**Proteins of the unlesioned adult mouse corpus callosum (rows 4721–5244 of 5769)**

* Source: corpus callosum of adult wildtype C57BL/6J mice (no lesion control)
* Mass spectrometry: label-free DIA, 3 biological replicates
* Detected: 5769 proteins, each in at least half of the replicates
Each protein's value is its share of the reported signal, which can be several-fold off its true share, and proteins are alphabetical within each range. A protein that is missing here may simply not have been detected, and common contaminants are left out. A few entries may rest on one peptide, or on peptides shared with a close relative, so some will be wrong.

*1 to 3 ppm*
gene name,accession
Abca5,Q8K448
Abhd17c,Q8VCV1
Acox3,Q9EPL9
Adnp,Q9Z103
Aif1,O70200
Amt,Q8CFA2
Ankrd13a,Q80UP5
Arap2,Q8BZ05
Arhgap25,Q8BYW1
Arhgef1,Q61210
Arl6ip1,Q9JKW0
Aup1,P70295
Bcl7a,Q9CXE2
Bet1,O35623
Bin2,D3Z6Q9
Bltp2,Q5SYL3
Brpf1,B2RRD7
Ca1,P13634
Ca8,P28651
Cacna1i,E9Q7P2
Camk2n1/Camk2n2,Q6QWF9
Casp3,P70677
Cbln1,Q9R171
Ccdc28a,G3UX80
Cdh18,A0A2I3BPS8
Cdh6,P97326
Cdr2l,A2A6T1
Chadl,E9Q7T7
Clec16a,Q80U30
Cnot11,Q9CWN7
Coil,Q5SU73
Col6a1,Q04857
Colgalt1,Q8K297
Commd7,Q8BG94
Coq8b,Q566J8
Cox7a2l,Q61387
Cptp,Q8BS40
Crip1,P63254
Ctu2,Q3U308
Cuedc2,Q9CXX9
Dcc,P70211
Ddn,Q80TS7
Degs1,O09005
Dffa,O54786
Disp2,Q8CIP5
Dop1a,Q8BL99
Dph1,Q5NCQ5
Dpy30,Q99LT0
Dus3l,Q91XI1
Dync2h1,Q45VK7
Ears2,Q9CXJ1
Ecsit,Q9QZH6
Edf1,Q9JMG1
Efnb1,P52795
Elovl4,Q9EQC4
Elp4,Q9ER73
Enpp1,P06802
Epha6,Q62413
Etnppl,Q8BWU8
Evi2a,P20934
Fam98c,E9PYD1
Fcgbp,E9Q0B5
Fgb,Q8K0E8
Fhl2,O70433
Fkbp15,Q6P9Q6
Fnbp1l,Q8K012
Fyttd1,Q91Z49
Galnt16,Q9JJ61
Galnt17,Q7TT15
Galnt2,Q6PB93
Galt,Q03249
Gdpd5,Q640M6
Get1,Q8K0D7
Gng5,Q80SZ7
Gnpat,P98192
Golgb1,E9PVZ8
Gpaa1,Q9WTK3
Grik5,Q61626
H2-L/H2-D1,P01897
Hdac5,Q9Z2V6
Heph,Q9Z0Z4
Hhatl,Q9D1G3
Hmox1,P14901
Hook1,Q8BIL5
Hs1bp3,Q3TC93
Htatip2,Q9Z2G9
Ikbkb,O88351
Ipo13,Q8K0C1
Itih1,Q61702
Itih2,Q61703
Itpk1,Q8BYN3
Kbtbd2,G3X9X1
Kcna3,P16390
Kcnab3,P97382
Kcnn2,P58390
Kcnq3,Q8K3F6
Kctd6,Q8BNL5
Kiaa0319l,Q8K135
Klc4,Q9DBS5
Kptn,Q8VCX6
Lama2,Q60675
Lamb1,P02469
Lipa,Q9Z0M5
Lrfn5,Q8BXA0
Lypd1,Q8BLC3
Map4k3,Q99JP0
Mapk14,P47811
Mfn1,Q811U4
Mia3,Q8BI84
Mmaa,Q8C7H1
Mrpl13,Q9D1P0
Mrpl24,Q9CQ06
Mrpl27,Q99N92
Mrpl48,Q8JZS9
Mrpl55,Q9CZ83
Mrps11,Q9DCA2
Mrps6,P58064
Mtmr14,Q8VEL2
Mtmr6,Q8VE11
Mto1,Q923Z3
Naa38,Q9D2U5
Nhp2,Q9CRB2
Noct,O35710
Nrp2,O35375
Nsg2,P47759
Nsun2,Q1HFZ0
Nudt7,Q99P30
Ogfod1,Q3U0K8
P2rx7,Q9Z1M0
P33monox,Q9DBN4
Pank2,Q7M753
Pcbd1,P61458
Pelo,Q80X73
Pex19,Q8VCI5
Phyhd1,Q9DB26
Pi4kb,Q8BKC8
Pikfyve,Q9Z1T6
Plcg2,Q8CIH5
Pld1,Q9Z280
Plxdc1,Q91ZV7
Poglut3,G5E897
Ppp1r3f,Q9JIG4
Ppp4c,P97470
Prickle1,Q3U5C7
Ptgr1,Q91YR9
Pxk,Q8BX57
Pxmp2,P42925
Rab28,Q99KL7
Rab34,Q64008
Ralyl,Q8BTF8
Ranbp10,Q6VN19
Rars2,Q3U186
Rasd2,P63032
Rdh13,Q8CEE7
Rnase4,Q9JJH1
Rnf181,Q9CY62
Rpap3,Q9D706
Rps6ka4,Q9Z2B9
S100a4,P07091
Scaper,B2RXS3
Sdk2,Q6V4S5
Serinc1,Q9QZI8
Serpina3n,Q91WP6
Sfxn4,Q925N1
Sigmar1,O55242
Skic3,F8VPK0
Slc13a3,Q91Y63
Slc25a15,Q9WVD5
Slc25a32,Q8BMG8
Slc33a1,Q99J27
Slc38a2,Q8CFE6
Slc39a3,Q99K24
Slc43a2,Q8CGA3
Slc6a2,O55192
Slc6a4,Q60857
Smap,Q9R0P4
Smchd1,Q6P5D8
Snf8,Q9CZ28
Snx13,Q6PHS6
Snx19,Q6P4T1
Sos2,Q02384
Spag1,Q80ZX8
Spcs1,Q9D958
Sra1,Q80VJ2
Srxn1,Q9D975
Ssr3,Q9DCF9
Stam2,O88811
Sun2,Q8BJS4
Synm,Q70IV5
Tbl1x,Q9QXE7
Tcaf1,Q8BNE1
Tgfb1i1,Q62219
Thsd7a,Q69ZU6
Tia1,P52912
Tk2,Q9R088
Tmeff1,Q6PFE7
Tmem245,B1AZA5
Tmem63c,Q8CBX0
Tmem94,Q7TSH8
Tmppe,D3Z286
Tmtc3,Q8BRH0
Tnfaip8,Q921Z5
Tomm6,Q9CQN3
Tor2a,Q8R1J9
Tp53bp1,P70399
Trmt61a,Q80XC2
Tspo,P50637
Tubgcp4,Q9D4F8
Uhrf1bp1,B2KF50
Urgcp,Q5NCI0
Usp54,Q8BL06
Vamp4,O70480
Vcpkmt,Q8C436
Vldlr,P98156
Vps37a,Q8CHS8
Washc3,Q9CR27
Wdr18,Q4VBE8
Wdr5,P61965
Wdr6,Q99ME2
Yipf4,Q8C407
Yme1l1,O88967
Zc3h15,Q3TIV5
Zfpl1,Q9DB43
Zmat2,Q9CPW7
Zmynd8,A2A481
Znf428,Q8C1M2

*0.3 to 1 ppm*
gene,accession
Aaas,P58742
Abca1,P41233
Acot8,P58137
Adcy6,Q01341
Akap1,O08715
Akap6,E9Q9K8
Akap7,O55074
Ap4s1,Q9WVL1
Apbb2,Q9DBR4
Aqr,Q8CFQ3
Arf1,P84078
Arfgap3,Q9D8S3
Arhgef10l,A2AWP8
Arhgef18,Q6P9R4
Arid1b,E9Q4N7
Arih2,Q9Z1K6
Ash2l,Q91X20
Asic2,Q925H0
Atg13,Q91YI1
Atxn1,P54254
Baz1b,Q9Z277
Bbs2,Q9CWF6
Bcl11a,Q9QYE3
Bcl11b,Q99PV8
Bgn,P28653
Btf3,Q64152
Bysl,O54825
Cbln4,Q8BME9
Ccdc85a,Q5SP85
Ccdc85c,E9Q6B2
Cd151,O35566
Cd59a,O55186
Cdc123,Q8CII2
Celsr2,Q9R0M0
Champ1,Q8K327
Chchd1,Q9CQA6
Chdh,Q8BJ64
Chgb,P16014
Chrm4,P32211
Coa6,Q8BGD8
Col12a1,Q60847
Col18a1,P39061
Col6a3,A0A087WS16
Commd1,Q8K4M5
Commd4,Q9CQ02
Commd6,Q3V4B5
Coq4,Q8BGB8
Cox7a1,P56392
Cplx3,Q8R1B5
Cpne9,Q1RLL3
Cradd,O88843
Csf1r,P09581
Cstf3,Q99LI7
Ctsh,P49935
Dact3,Q0PHV7
Dcaf11,Q91VU6
Dcun1d5,Q9CXV9
Ddx18,Q8K363
Decr2,Q9WV68
Depdc5,P61460
Deptor,Q570Y9
Des,P31001
Dhps,Q3TXU5
Dhx38,Q80X98
Dnajc27,Q8CFP6
Dnmt1,P13864
Eepd1,Q3TGW2
Eif5a2,Q8BGY2
Elmod2,Q8BGF6
Elovl1,Q9JLJ5
Elp5,Q99L85
Entpd1,P55772
Entpd5,Q9WUZ9
Erap1,Q9EQH2
Exosc9,Q9JHI7
Fam117b,Q3U3E2
Fam163b,Q8BUM6
Fam185a,Q7TPD2
Fam20b,Q8VCS3
Far1,Q922J9
Fbxl17,Q9QZN1
Fig4,Q91WF7
Flrt3,Q8BGT1
Fndc3a,Q8BX90
Frmd5,Q6P5H6
Frmpd4,A2AFR3
Fuca2,Q99KR8
Gabpa,Q00422
Gar1,Q9CY66
Gng11,P61953
Golga5,Q9QYE6
Gpam,Q61586
Gpr155,A2AWR3
Gramd1a,Q8VEF1
Grcc10,O35127
Gtf2b,P62915
Gtf2f2,Q8R0A0
Gtf2h2,Q9JIB4
Gtf3c4,Q8BMQ2
H2-K1,P01901
Heca,Q3V1N5
Hexim1,Q8R409
Hlcs,Q920N2
Hmgn5,Q9JL35
Hspb6,Q5EBG6
Htatsf1,Q8BGC0
Igf1r,Q60751
Igsf1,Q7TQA1
Inppl1,Q6P549
Ints11,Q9CWS4
Irf2bp2,E9Q1P8
Jmy,Q9QXM1
Kif13b,A0A286YCV9
Kif21b,Q9QXL1
Kif3c,O35066
Klhdc2,Q4G5Y1
Ksr2,Q3UVC0
Lama4,P97927
Larp4b,Q6A0A2
Lbr,Q3U9G9
Ldhd,Q7TNG8
Lgals3bp,Q07797
Lmbrd1,Q8K0B2
Lmf1,Q3U3R4
Lpin2,Q99PI5
Lrch2,Q3UMG5
Lrfn3,Q8BLY3
Lrrc58,Q3UGP9
Lrrc8d,Q8BGR2
Lsm6,P62313
Maged2,Q9ER67
Man1b1,A2AJ15
Manba,Q8K2I4
Map3k7,Q62073
Map9,Q3TRR0
Mapk11,Q9WUI1
Mapk8ip1,Q9WVI9
Mapkap1,Q8BKH7
Mef2d,Q63943
Megf9,Q8BH27
Mroh1,E0CZ22
Mrpl28,Q9D1B9
Mrpl32,Q9DCI9
Mrpl50,Q8VDT9
Mrps18b,Q99N84
Mtm1,Q9Z2C5
Myd88,P22366
Ncor2,Q9WU42
Neu1,O35657
Neu4,Q8BZL1
Nfix,P70257
Nptx2,O70340
Nr3c1,P06537
Nsmaf,O35242
Nubp1,Q9R060
Nubp2,Q9R061
Nup88,Q8CEC0
Nxph2/Nxph1,Q61199
Osgep,Q8BWU5
Pard3,Q99NH2
Parvb,Q9ES46
Pbx1,P41778
Pcbp4,P57724
Pcdhb8/Pcdhb6/Pcdhb18,Q91XZ2
Pcif1,P59114
Pcm1,Q9R0L6
Pcnx3,Q8VI59
Pex16,Q91XC9
Phkg1,P07934
Phlda3,Q9WV95
Phlpp1,Q8CHE4
Phlpp2,Q8BXA7
Pin4,Q9CWW6
Plxna3,P70208
Pnpla6,Q3TRM4
Pofut1,Q91ZW2
Pofut2,Q8VHI3
Pogz,Q8BZH4
Polr1c,P52432
Polr2e,Q80UW8
Ppp1r10,Q80W00
Ppp4r2,Q0VGB7
Ppp4r3a,Q6P2K6
Prkci,Q62074
Prl8a6,Q9DAY2
Psmb10,O35955
Psme4,Q5SSW2
Ptbp3,Q8BHD7
Pter,Q60866
Ptn,P63089
Ptpn4,Q9WU22
Ptprm/Ptprt,P28828
Ptrhd1,D3Z4S3
Q922M7,Q922M7
R3hdm2,Q80TM6
Rab3il1,Q8VDV3
Rabep2,Q91WG2
Rapgef5,Q8C0Q9
Rbm10,Q99KG3
Rcan2,Q9JHG2
Rela,Q04207
Reps2,Q80XA6
Rfx3,P48381
Rims4,P60191
Rnf31,Q924T7
Rnf34,Q99KR6
Rpa1,Q8VEE4
Rpap1,Q80TE0
Rpf2,Q9JJ80
Rpgr,Q9R0X5
Rps6ka3,P18654
Rrp12,Q6P5B0
Rsl1d1,Q8BVY0
Rtkn,Q8C6B2
Sbf2,E9PXF8
Sbno1,Q689Z5
Scd2,P13011
Sdf4,Q61112
Sdhaf2,Q8C6I2
Sdsl,Q8R238
Sec14l1,A8Y5H7
Sec61a2,Q9JLR1
Senp8,Q9D2Z4
Serpinf1,P97298
Serpinf2,Q61247
Sez6,Q7TSK2
Sh3pxd2b,A2AAY5
Sidt2,Q8CIF6
Slc16a7,O70451
Slc20a2,Q80UP8
Slc25a26,Q5U680
Slc29a2,Q61672
Slc31a1,Q8K211
Slc36a1,Q8K4D3
Slc39a7,Q31125
Slit1,Q80TR4
Slitrk4,Q810B8
Smc2,Q8CG48
Smndc1,Q8BGT7
Smpdl3a,P70158
Snx7,Q9CY18
Snx9,Q91VH2
Sod3,O09164
Son,Q9QX47
Sowaha,Q8BLS7
Spns1,Q8R0G7
Srd5a3,Q9WUP4
Sstr2,P30875
Ssu72,Q9CY97
Stmn4,P63042
Ston2,Q8BZ60
Stx18,Q8VDS8
Sun1,Q9D666
Surf1,P09925
Sytl2,Q99N50
Szt2,A2A9C3
Taf9b/Taf9,Q6NZA9
Tamalin,Q9JJA9
Tbr1,Q64336
Tcirg1,Q9JHF5
Tdrp,Q8C5P7
Tex10,Q3URQ0
Timm8b,P62077
Tle4,Q62441
Tmbim6,Q9D2C7
Tmed5,Q9CXE7
Tmeff2,Q9QYM9
Tmem106b,Q80X71
Tmem186,Q9CR76
Tmem214,Q8BM55
Tmem223,Q9CQE2
Tmem254,P0DN89
Tmem278,Q3TYP4
Trip11,E9Q512
Trir,Q9D735
Trpc4,Q9QUQ5
Tsc22d1,P62500
Ttc5,Q99LG4
Ubr2,Q6WKZ8
Uevld,Q3U1V6
Ugdh,O70475
Use1,Q9CQ56
Usp20,Q8C6M1
Vezt,Q3ZK22
Vkorc1,Q9CRC0
Vps37c,Q8R105
Wdr17,E9Q271
Wdr59,Q8C0M0
Ybx3,Q9JKB3
Ythdc2,B2RR83
Ythdf2,Q91YT7
Zbtb18,Q9WUK6
Zc3h14,Q8BJ05
Zeb2,Q9R0G7
Zfyve27,Q3TXX3
Zfyve9,A2A8R0
Zmiz2,Q8CIE2
Znrf1,Q91V17